Proteins in serum-free conditioned medium of mouse AML12 hepatocytes given a control siRNA (1 to 278 of 5576)

AML12 is a non-transformed mouse hepatocyte cell line. These cells were transfected with a scrambled control siRNA, washed free of serum, and left for 24 hours in fresh serum-free medium, which was then collected and analysed. The study uses this medium as the baseline for finding hepatocyte-secreted proteins that depend on caspase-8, an enzyme elevated in hepatocytes in metabolic dysfunction-associated steatohepatitis (MASH) and linked to activation of collagen-producing hepatic stellate cells.

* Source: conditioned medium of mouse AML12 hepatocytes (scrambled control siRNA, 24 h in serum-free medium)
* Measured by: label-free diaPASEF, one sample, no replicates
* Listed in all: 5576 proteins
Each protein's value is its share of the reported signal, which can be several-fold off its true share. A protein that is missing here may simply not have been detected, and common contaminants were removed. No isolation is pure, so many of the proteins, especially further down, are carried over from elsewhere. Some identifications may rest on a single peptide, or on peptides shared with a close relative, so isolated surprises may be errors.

| symbol | protein name | abundance (%) | usual location |
| --- | --- | --- | --- |
| Ccn2 | CCN family member 2 | 0.81 | secreted and extracellular space |
| Stip1 | Stress-induced-phosphoprotein 1 | 0.77 | cytoplasm and nucleus |
| Tpm4 | Tropomyosin alpha-4 chain | 0.68 | cytoplasm and cytoskeleton |
| Clu | Clusterin | 0.67 | secreted and nucleus |
| Rps28 | Small ribosomal subunit protein eS28 | 0.61 | cytoplasm and cytosol |
| Ywhag/Ywhae/Ywhaz/… | 14-3-3 protein gamma | 0.58 | cytoplasm and cytosol |
| Vim | Vimentin | 0.56 | cytoplasm and cytoskeleton |
| Krt8 | Keratin, type II cytoskeletal 8 | 0.54 | cytoplasm and nucleus |
| Nucb1 | Nucleobindin-1 | 0.52 | Golgi and cytoplasm |
| Igfbp7 | Insulin-like growth factor-binding protein 7 | 0.51 | secreted |
| Rpl7a | Large ribosomal subunit protein eL8 | 0.47 | cytoplasm |
| H2ac4/H2ac6/H2ac7/… | Histone H2A type 1-B | 0.46 | nucleus and chromosome |
| B2m | Beta-2-microglobulin | 0.43 | secreted |
| Set | Protein SET | 0.42 | cytoplasm and cytosol |
| Tuba4a/Tuba1c | Tubulin alpha-4A chain | 0.42 | cytoplasm and cytoskeleton |
| Dag1 | Dystroglycan 1 | 0.41 | secreted and extracellular space |
| Tuba1c | Tubulin alpha-1C chain | 0.4 | cytoplasm and cytoskeleton |
| Cfl1 | Cofilin-1 | 0.4 | nucleus and cytoplasm |
| Eno1 | Alpha-enolase | 0.39 | cytoplasm and cell membrane |
| Ncl | Nucleolin | 0.38 | nucleus and nucleolus |
| Hmgb1 | High mobility group protein B1 | 0.37 | nucleus and cytoplasm |
| Lmna | Prelamin-A/C | 0.37 | nucleus and nucleoplasm |
| Eef1a1 | Elongation factor 1-alpha 1 | 0.37 | cytoplasm and nucleus |
| Spp1 | Osteopontin | 0.36 | secreted |
| Pebp1 | Phosphatidylethanolamine-binding protein 1 | 0.34 | cytoplasm |
| Acta2/Actc1/Acta1 | Actin, aortic smooth muscle | 0.33 | cytoplasm and cytoskeleton |
| Rpl8 | Large ribosomal subunit protein uL2 | 0.33 | cytoplasm |
| Tagln2 | Transgelin-2 | 0.32 |  |
| Nolc1 | Nucleolar and coiled-body phosphoprotein 1 | 0.32 | nucleus and nucleolus |
| Krt18/Krt19 | Keratin, type I cytoskeletal 18 | 0.32 | nucleus and cytoplasm |
| Ppia | Peptidyl-prolyl cis-trans isomerase A | 0.32 | cytoplasm and secreted |
| Cdh2 | Cadherin-2 | 0.31 | cell membrane and sarcolemma |
| Pfn1 | Profilin-1 | 0.31 | cytoplasm and cytoskeleton |
| Stmn1 | Stathmin | 0.31 | cytoplasm and cytoskeleton |
| Trim28 | Transcription intermediary factor 1-beta | 0.31 | nucleus |
| Actg1 | Actin, cytoplasmic 2 | 0.31 | cytoplasm and cytoskeleton |
| Rps12 | Small ribosomal subunit protein eS12 | 0.3 | nucleus and nucleolus |
| Lgals1 | Galectin-1 | 0.3 | secreted and extracellular space |
| Prdx6 | Peroxiredoxin-6 | 0.3 | cytoplasm and lysosome |
| Tmpo | Lamina-associated polypeptide 2, isoforms beta/delta/epsilon/gamma | 0.29 | nucleus and chromosome |
| Sparc | SPARC | 0.28 | secreted and extracellular space |
| H1-2/H1-3 | Histone H1.2 | 0.28 | nucleus and chromosome |
| Pafah1b2 | Platelet-activating factor acetylhydrolase IB subunit alpha2 | 0.27 | cytoplasm |
| Sod1 | Superoxide dismutase [Cu-Zn] | 0.27 | cytoplasm and nucleus |
| Cfi | Complement factor I | 0.27 | secreted and extracellular space |
| Actb/Actg1 | Actin, cytoplasmic 1 | 0.27 | cytoplasm and cytoskeleton |
| Tpt1 | Translationally-controlled tumor protein | 0.27 | cytoplasm |
| Psap | Prosaposin | 0.26 | secreted and lysosome |
| Ywhae | 14-3-3 protein epsilon | 0.26 | nucleus and cytoplasm |
| Sorbs2 | Sorbin and SH3 domain-containing protein 2 | 0.26 | cytoplasm and perinuclear region |
| Tpm3 | Tropomyosin alpha-3 chain | 0.26 | cytoplasm and cytoskeleton |
| Gsto1 | Glutathione S-transferase omega-1 | 0.26 | cytoplasm and cytosol |
| Dbi | Acyl-CoA-binding protein | 0.26 | endoplasmic reticulum and Golgi |
| Basp1 | Brain acid soluble protein 1 | 0.26 | cell membrane and cell projection |
| Hmgb2 | High mobility group protein B2 | 0.25 | nucleus and chromosome |
| Cd44 | CD44 antigen | 0.25 | cell membrane and cell projection |
| Npc2 | NPC intracellular cholesterol transporter 2 | 0.24 | secreted and endoplasmic reticulum |
| Anp32a/Anp32b | Acidic leucine-rich nuclear phosphoprotein 32 family member A | 0.24 | nucleus and cytoplasm |
| Cxcl5 | C-X-C motif chemokine 5 | 0.23 | secreted |
| Timp2 | Metalloproteinase inhibitor 2 | 0.23 | secreted |
| Srsf1 | Serine/arginine-rich splicing factor 1 | 0.23 | cytoplasm and nucleus |
| Hnrnpa2b1 | Heterogeneous nuclear ribonucleoproteins A2/B1 | 0.23 | nucleus and nucleoplasm |
| Hnrnpk | Heterogeneous nuclear ribonucleoprotein K | 0.23 | cytoplasm and nucleus |
| Prdx5 | Peroxiredoxin-5, mitochondrial | 0.23 | mitochondrion and cytoplasm |
| Myl6/Myl6b | Myosin light polypeptide 6 | 0.22 |  |
| Eif5a | Eukaryotic translation initiation factor 5A-1 | 0.22 | cytoplasm and nucleus |
| Cst3 | Cystatin-C | 0.22 | secreted |
| Pcbp1 | Poly(rC)-binding protein 1 | 0.22 | nucleus and cytoplasm |
| Habp2 | Factor VII-activating protease | 0.22 | secreted |
| Cnbp | CCHC-type zinc finger nucleic acid binding protein | 0.22 | nucleus and cytoplasm |
| Pkm | Pyruvate kinase PKM | 0.22 | cytoplasm and nucleus |
| H2bc7/H2bc14/H2bc3/… | Histone H2B type 1-F/J/L | 0.22 | nucleus and chromosome |
| Hnrnpd/Hnrnpdl | Heterogeneous nuclear ribonucleoprotein D0 | 0.21 | nucleus and cytoplasm |
| Rps27a | Ubiquitin-ribosomal protein eS31 fusion protein | 0.21 | cytoplasm and nucleus |
| Igfbp4 | Insulin-like growth factor-binding protein 4 | 0.21 | secreted |
| Pgk1 | Phosphoglycerate kinase 1 | 0.2 | cytoplasm and cytosol |
| Ltbp1 | Latent-transforming growth factor beta-binding protein 1 | 0.2 | secreted and extracellular space |
| H4c1 | Histone H4 | 0.2 | nucleus and chromosome |
| Sumo2/Sumo3 | Small ubiquitin-related modifier 2 | 0.2 | nucleus and pml body |
| Ezr/Msn/Rdx | Ezrin | 0.19 | apical cell membrane and cell projection |
| Hnrnpab | Heterogeneous nuclear ribonucleoprotein A/B | 0.19 | nucleus and cytoplasm |
| Naca | Nascent polypeptide-associated complex subunit alpha, muscle-specific form | 0.19 | cytoplasm and nucleus |
| Tubb5 | Tubulin beta-5 chain | 0.19 | cytoplasm and cytoskeleton |
| Cmpk1 | UMP-CMP kinase | 0.19 | nucleus and cytoplasm |
| Ufm1 | Ubiquitin-fold modifier 1 | 0.19 | nucleus and cytoplasm |
| Bmp1 | Bone morphogenetic protein 1 | 0.19 | Golgi and secreted |
| Nt5c | 5'(3')-deoxyribonucleotidase, cytosolic type | 0.19 | cytoplasm |
| Hnrnpu | Heterogeneous nuclear ribonucleoprotein U | 0.18 | nucleus and chromosome |
| Eif3a | Eukaryotic translation initiation factor 3 subunit A | 0.18 | cytoplasm and cytoskeleton |
| Atox1 | Copper transport protein ATOX1 | 0.18 |  |
| Rpl27 | Large ribosomal subunit protein eL27 | 0.18 | cytoplasm and cytosol |
| Rbmxl1/Rbmx | RNA binding motif protein, X-linked-like-1 | 0.18 | nucleus |
| Txn | Thioredoxin | 0.18 | nucleus and cytoplasm |
| Timp1 | Metalloproteinase inhibitor 1 | 0.18 | secreted |
| Psme1 | Proteasome activator complex subunit 1 | 0.18 |  |
| Mta2 | Metastasis-associated protein MTA2 | 0.18 | nucleus |
| Rps7 | Small ribosomal subunit protein eS7 | 0.18 | cytoplasm and cytoskeleton |
| Hspa8 | Heat shock cognate 71 kDa protein | 0.18 | cytoplasm and melanosome |
| Msln | Mesothelin | 0.17 | cell membrane and Golgi |
| Ptbp1 | Polypyrimidine tract-binding protein 1 | 0.17 | nucleus |
| Dstn | Destrin | 0.17 |  |
| Tubb4b/Tubb5/Tubb2a/… | Tubulin beta-4B chain | 0.17 | cytoplasm and cytoskeleton |
| Ywhab | 14-3-3 protein beta/alpha | 0.17 | cytoplasm and melanosome |
| Ewsr1 | RNA-binding protein EWS | 0.17 | nucleus and cytoplasm |
| Rpl4 | Large ribosomal subunit protein uL4 | 0.17 | cytoplasm |
| Krt19 | Keratin, type I cytoskeletal 19 | 0.17 |  |
| Cast | Calpastatin | 0.17 |  |
| Lmnb1 | Lamin-B1 | 0.17 | nucleus |
| Erh | Enhancer of rudimentary homolog | 0.17 | nucleus |
| Rps11 | Small ribosomal subunit protein uS17 | 0.17 | cytoplasm and nucleus |
| Prdx1 | Peroxiredoxin-1 | 0.16 | cytoplasm |
| Rbm8a | RNA-binding protein 8A | 0.16 | nucleus and cytoplasm |
| Eef1b | Elongation factor 1-beta | 0.16 |  |
| Eef2 | Elongation factor 2 | 0.16 | cytoplasm and nucleus |
| Sarnp | SAP domain-containing ribonucleoprotein | 0.16 | nucleus |
| Ybx1 | Y-box-binding protein 1 | 0.16 | cytoplasm and nucleus |
| Ptma | Prothymosin alpha | 0.16 | nucleus |
| Rpsa | Small ribosomal subunit protein uS2 | 0.16 | cell membrane and cytoplasm |
| Nme1/Nme2 | Nucleoside diphosphate kinase A | 0.16 | cytoplasm and nucleus |
| Mdh1 | Malate dehydrogenase, cytoplasmic | 0.16 | cytoplasm and cytosol |
| Rbm3 | RNA-binding protein 3 | 0.16 | nucleus and cytoplasm |
| Lamp2 | Lysosome-associated membrane glycoprotein 2 | 0.15 | lysosome and endosome membrane |
| Pafah1b3 | Platelet-activating factor acetylhydrolase IB subunit alpha1 | 0.15 | cytoplasm |
| Rplp2 | Large ribosomal subunit protein P2 | 0.15 |  |
| Thrap3 | Thyroid hormone receptor-associated protein 3 | 0.15 | nucleus and nucleoplasm |
| Cstb | Cystatin-B | 0.15 | cytoplasm |
| Hnrnpc | Heterogeneous nuclear ribonucleoproteins C1/C2 | 0.15 | nucleus |
| Rps20 | Small ribosomal subunit protein uS10 | 0.15 | cytoplasm |
| H1-4 | Histone H1.4 | 0.15 | nucleus and chromosome |
| Ptms | Parathymosin | 0.15 |  |
| Rpl13 | Large ribosomal subunit protein eL13 | 0.15 | cytoplasm |
| Rps21 | Small ribosomal subunit protein eS21 | 0.15 | cytoplasm and cytosol |
| Acin1 | Apoptotic chromatin condensation inducer in the nucleus | 0.15 | nucleus and nucleoplasm |
| Cttn | Src substrate cortactin | 0.15 | cytoplasm and cytoskeleton |
| Serbp1 | SERPINE1 mRNA-binding protein 1 | 0.15 | cytoplasm and nucleus |
| Tsc22d1 | TSC22 domain family protein 1 | 0.15 | cytoplasm and nucleus |
| Sf1 | Splicing factor 1 | 0.15 | nucleus |
| Ywhaq | 14-3-3 protein theta | 0.14 | cytoplasm |
| Tpi1 | Triosephosphate isomerase | 0.14 | cytoplasm |
| Tpm1 | Tropomyosin alpha-1 chain | 0.14 | cytoplasm and cytoskeleton |
| Mcm3 | DNA replication licensing factor MCM3 | 0.14 | nucleus and chromosome |
| Atp6ap1 | V-type proton ATPase subunit S1 | 0.14 | endoplasmic reticulum and cytoplasmic vesicle |
| Ddah1 | N(G),N(G)-dimethylarginine dimethylaminohydrolase 1 | 0.14 |  |
| Hnrnpa1 | Heterogeneous nuclear ribonucleoprotein A1 | 0.14 | nucleus and cytoplasm |
| Hic2 | Hypermethylated in cancer 2 protein | 0.13 | nucleus |
| Ddx39a/Ddx39b | ATP-dependent RNA helicase DDX39A | 0.13 | nucleus and cytoplasm |
| Hspe1 | 10 kDa heat shock protein, mitochondrial | 0.13 | mitochondrion |
| Cycs | Cytochrome c, somatic | 0.13 | mitochondrion |
| Srsf3/Srsf7 | Serine/arginine-rich splicing factor 3 | 0.13 | nucleus and cytoplasm |
| Cdh6 | Cadherin-6 | 0.13 | cell membrane |
| Pabpc1 | Polyadenylate-binding protein 1 | 0.13 | cytoplasm and stress granule |
| Dap | Death-associated protein 1 | 0.13 |  |
| Alyref/Alyref2 | THO complex subunit 4 | 0.13 | nucleus and cytoplasm |
| Hspa2/Hspa8 | Heat shock-related 70 kDa protein 2 | 0.13 | cytoplasm and cytoskeleton |
| Marcks | Myristoylated alanine-rich C-kinase substrate | 0.13 | cell membrane and cytoplasm |
| S100a6 | Protein S100-A6 | 0.13 | nucleus and cytoplasm |
| Ilf3 | Interleukin enhancer-binding factor 3 | 0.13 | nucleus and nucleolus |
| Actl6a | Actin-like protein 6A | 0.13 | nucleus |
| Fn1 | Fibronectin | 0.13 | secreted and extracellular space |
| App | Amyloid-beta precursor protein | 0.13 | cell membrane and membrane |
| Dek | Protein DEK | 0.13 | nucleus |
| Rnh1 | Ribonuclease inhibitor | 0.13 | cytoplasm and nucleus |
| Hsp90ab1 | Heat shock protein HSP 90-beta | 0.13 | cytoplasm and melanosome |
| Clic1 | Chloride intracellular channel protein 1 | 0.13 | nucleus and cytoplasm |
| Banf1 | Barrier-to-autointegration factor | 0.13 | nucleus and chromosome |
| Arhgdia | Rho GDP-dissociation inhibitor 1 | 0.13 | cytoplasm |
| Pcbp3/Pcbp2 | Poly(rC)-binding protein 3 | 0.13 | cytoplasm |
| Numa1 | Nuclear mitotic apparatus protein 1 | 0.12 | nucleus and nucleoplasm |
| Golm1 | Golgi membrane protein 1 | 0.12 | Golgi |
| Timm13 | Mitochondrial import inner membrane translocase subunit Tim13 | 0.12 | mitochondrion |
| Cd2ap | CD2-associated protein | 0.12 | cytoplasm and cytoskeleton |
| Ecm1 | Extracellular matrix protein 1 | 0.12 | secreted and extracellular space |
| Gapdh | Glyceraldehyde-3-phosphate dehydrogenase | 0.12 | cytoplasm and cytosol |
| Hp1bp3 | Heterochromatin protein 1-binding protein 3 | 0.12 | nucleus and chromosome |
| Rpl9 | Large ribosomal subunit protein uL6 | 0.12 | cytoplasm |
| S100a10 | Protein S100-A10 | 0.12 |  |
| Myh9 | Myosin-9 | 0.12 | cytoplasm and cytoskeleton |
| Glrx | Glutaredoxin-1 | 0.12 | cytoplasm |
| Khdrbs1 | KH domain-containing, RNA-binding, signal transduction-associated protein 1 | 0.12 | nucleus and cytoplasm |
| Lmnb2 | Lamin-B2 | 0.12 | nucleus |
| Pfdn6 | Prefoldin subunit 6 | 0.12 |  |
| Rpl17 | Large ribosomal subunit protein uL22 | 0.12 | cytoplasm |
| Ywhaz | 14-3-3 protein zeta/delta | 0.11 | cytoplasm and melanosome |
| Rpl18 | Large ribosomal subunit protein eL18 | 0.11 | cytoplasm and cytosol |
| Pamr1 | Inactive serine protease PAMR1 | 0.11 | secreted |
| Abracl | Costars family protein ABRACL | 0.11 |  |
| Rps18 | Small ribosomal subunit protein uS13 | 0.11 | cytoplasm |
| Sfpq | Splicing factor, proline- and glutamine-rich | 0.11 | nucleus and cytoplasm |
| Npm1 | Nucleophosmin | 0.11 | nucleus and nucleolus |
| Sh3bgrl | Adapter Sh3bgrl | 0.11 | cytoplasm and cytosol |
| Ptgds | Prostaglandin-H2 D-isomerase | 0.11 | rough endoplasmic reticulum and nucleus |
| Hsp90aa1/Hsp90ab1 | Heat shock protein HSP 90-alpha | 0.11 | nucleus and cytoplasm |
| Phgdh | D-3-phosphoglycerate dehydrogenase | 0.11 |  |
| St13 | Hsc70-interacting protein | 0.11 | cytoplasm |
| Arglu1 | Arginine and glutamate-rich protein 1 | 0.11 | nucleus and chromosome |
| Anxa5 | Annexin A5 | 0.11 |  |
| Calm1/Calm2/Calm3 | Calmodulin-1 | 0.1 | cytoplasm and cytoskeleton |
| Rpl23a | Large ribosomal subunit protein uL23 | 0.1 | cytoplasm and nucleus |
| Rps13 | Small ribosomal subunit protein uS15 | 0.1 | cytoplasm and nucleus |
| Hspa1l/Hspa2/Hspa5/… | Heat shock 70 kDa protein 1-like | 0.1 |  |
| Hmgb3 | High mobility group protein B3 | 0.1 | nucleus and chromosome |
| Hnrnpm | Heterogeneous nuclear ribonucleoprotein M | 0.1 | nucleus |
| Nars1 | Asparagine--tRNA ligase, cytoplasmic | 0.1 | cytoplasm |
| Rpl30 | Large ribosomal subunit protein eL30 | 0.1 | cytoplasm |
| Snrpg | Small nuclear ribonucleoprotein G | 0.1 | cytoplasm and cytosol |
| Adamts1 | A disintegrin and metalloproteinase with thrombospondin motifs 1 | 0.1 | secreted and extracellular space |
| Sae1 | SUMO-activating enzyme subunit 1 | 0.1 | nucleus |
| Acot7 | Cytosolic acyl coenzyme A thioester hydrolase | 0.099 | cytoplasm and cytosol |
| Tjp2 | Tight junction protein 2 | 0.099 | cell junction and adherens junction |
| Ndufab1 | Acyl carrier protein, mitochondrial | 0.099 | mitochondrion |
| S100a11 | Protein S100-A11 | 0.099 | cytoplasm and nucleus |
| Pgam1 | Phosphoglycerate mutase 1 | 0.098 |  |
| H3-5/H3c1/H3c2/… | Histone H3.3C | 0.098 | nucleus and chromosome |
| Itm2b | Integral membrane protein 2B | 0.097 | Golgi and cell membrane |
| Qsox1 | Sulfhydryl oxidase 1 | 0.097 | Golgi and secreted |
| Tkt | Transketolase | 0.096 |  |
| Anp32b | Acidic leucine-rich nuclear phosphoprotein 32 family member B | 0.096 | nucleus |
| Ube2l3 | Ubiquitin-conjugating enzyme E2 L3 | 0.096 | nucleus and cytoplasm |
| Mdh2 | Malate dehydrogenase, mitochondrial | 0.095 | mitochondrion |
| Puf60 | Poly(U)-binding-splicing factor PUF60 | 0.095 | nucleus |
| Snrpe | Small nuclear ribonucleoprotein E | 0.095 | cytoplasm and cytosol |
| Hnrnpa3 | Heterogeneous nuclear ribonucleoprotein A3 | 0.095 | nucleus |
| Eif5b | Eukaryotic translation initiation factor 5B | 0.094 | cytoplasm |
| Rps3 | Small ribosomal subunit protein uS3 | 0.094 | cytoplasm and nucleus |
| Myl12b | Myosin regulatory light chain 12B | 0.093 |  |
| Pgk2/Pgk1 | Phosphoglycerate kinase 2 | 0.093 | cytoplasm |
| Efnb2 | Ephrin-B2 | 0.093 | cell membrane and cell junction |
| Eef1d | Elongation factor 1-delta | 0.093 | nucleus |
| Aldoa | Fructose-bisphosphate aldolase A | 0.092 | cytoplasm and myofibril |
| Eif3g | Eukaryotic translation initiation factor 3 subunit G | 0.092 | cytoplasm and nucleus |
| G3bp1 | Ras GTPase-activating protein-binding protein 1 | 0.092 | cytoplasm and cytosol |
| Oxsr1 | Serine/threonine-protein kinase OSR1 | 0.091 | cytoplasm |
| Ctsb | Cathepsin B | 0.09 | lysosome and melanosome |
| Mtpn | Myotrophin | 0.09 | cytoplasm and nucleus |
| Sf3a1 | Splicing factor 3A subunit 1 | 0.09 | nucleus |
| Psip1 | PC4 and SFRS1-interacting protein | 0.09 | nucleus |
| Eif1/Eif1b | Eukaryotic translation initiation factor 1 | 0.09 | cytoplasm |
| Cavin1 | Caveolae-associated protein 1 | 0.089 | membrane and caveola |
| Nap1l1 | Nucleosome assembly protein 1-like 1 | 0.088 | nucleus and cytoplasm |
| Edf1 | Endothelial differentiation-related factor 1 | 0.088 | cytoplasm and nucleus |
| Pdcd5 | Programmed cell death protein 5 | 0.087 |  |
| Fbln2 | Fibulin-2 | 0.087 | secreted and extracellular space |
| Cbx3/Cbx5 | Chromobox protein homolog 3 | 0.087 | nucleus |
| Ccn1 | CCN family member 1 | 0.087 | secreted |
| Hdgf/Hdgfl2/Psip1 | Hepatoma-derived growth factor | 0.087 | nucleus and cytoplasm |
| Rpl23 | Large ribosomal subunit protein uL14 | 0.087 | cytoplasm |
| Wfdc2 | WAP four-disulfide core domain protein 2 | 0.087 | secreted |
| Srsf7 | Serine/arginine-rich splicing factor 7 | 0.087 | nucleus and cytoplasm |
| Snrpf | Small nuclear ribonucleoprotein F | 0.086 | cytoplasm and cytosol |
| Ranbp1 | Ran-specific GTPase-activating protein | 0.086 |  |
| Lrrc59 | Leucine-rich repeat-containing protein 59 | 0.085 | microsome membrane and endoplasmic reticulum |
| Rps16 | Small ribosomal subunit protein uS9 | 0.085 | cytoplasm and nucleus |
| Eny2 | Transcription and mRNA export factor ENY2 | 0.085 | nucleus and nucleoplasm |
| Cbx5 | Chromobox protein homolog 5 | 0.085 | nucleus and chromosome |
| Flna | Filamin-A | 0.085 | cytoplasm and cell cortex |
| Srsf2 | Serine/arginine-rich splicing factor 2 | 0.085 | nucleus and nucleoplasm |
| Srsf5 | Serine/arginine-rich splicing factor 5 | 0.084 | nucleus |
| Srsf6/Srsf4 | Serine/arginine-rich splicing factor 6 | 0.084 | nucleus |
| Tcea1 | Transcription elongation factor A protein 1 | 0.084 | nucleus |
| Cacybp | Calcyclin-binding protein | 0.083 | nucleus and cytoplasm |
| Axl | Tyrosine-protein kinase receptor UFO | 0.083 | cell membrane |
| Rpl12 | Large ribosomal subunit protein uL11 | 0.083 | cytoplasm |
| Col18a1 | Collagen alpha-1(XVIII) chain | 0.083 | secreted and extracellular space |
| Nsfl1c | NSFL1 cofactor p47 | 0.082 | nucleus and Golgi |
| Cuta | Protein CutA | 0.082 |  |
| Eif2s3x | Eukaryotic translation initiation factor 2 subunit 3, X-linked | 0.082 | cytoplasm and cytosol |
| Sema3c | Semaphorin-3C | 0.082 | secreted |
| Ppm1g | Protein phosphatase 1G | 0.081 | nucleus and membrane |
| Cdh13 | Cadherin-13 | 0.081 | cell membrane and cytoplasm |
| Pawr | PRKC apoptosis WT1 regulator protein | 0.081 | cytoplasm and nucleus |
| Ahcy | Adenosylhomocysteinase | 0.08 | cytoplasm and melanosome |
| H1-1 | Histone H1.1 | 0.079 | nucleus and chromosome |
| Hint1 | Adenosine 5'-monophosphoramidase HINT1 | 0.078 | cytoplasm and nucleus |
| Mif | Macrophage migration inhibitory factor | 0.078 | secreted and cytoplasm |
| Rcor2/Rbmxl1/Rbmx | REST corepressor 2 | 0.078 | nucleus |
| Ywhah | 14-3-3 protein eta | 0.078 | cytoplasm |
| Rpl32 | Large ribosomal subunit protein eL32 | 0.077 | cytoplasm |
| Tmsb10 | Thymosin beta-10 | 0.076 | cytoplasm and cytoskeleton |

Classically secreted proteins rank near the top, including the pro-fibrotic matricellular protein CCN2 (CTGF), clusterin, IGFBP7, SPARC, osteopontin and complement factor I. Abundant cytosolic and nuclear proteins such as ribosomal subunits, histones, 14-3-3 proteins, tubulins and actins also rank high, most likely released from damaged or dying cells, so not every protein here is actively secreted. Keratins 8 and 18 and vimentin reflect the cytoskeleton of the cultured hepatocytes.